== GLT8D2, Glycosyltransferase 8 domain containing 2, Equus caballus ==

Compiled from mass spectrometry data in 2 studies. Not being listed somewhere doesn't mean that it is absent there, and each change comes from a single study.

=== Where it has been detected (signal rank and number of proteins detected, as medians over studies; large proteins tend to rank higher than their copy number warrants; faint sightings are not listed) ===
superficial digital flexor tendon — rank 380 of 4600 (1 study)
deep digital flexor tendon — rank 380 of 3900 (1 study)
common digital extensor tendon — rank 500 of 3800 (1 study)
articular cartilage — rank 1200 of 3000 (1 study)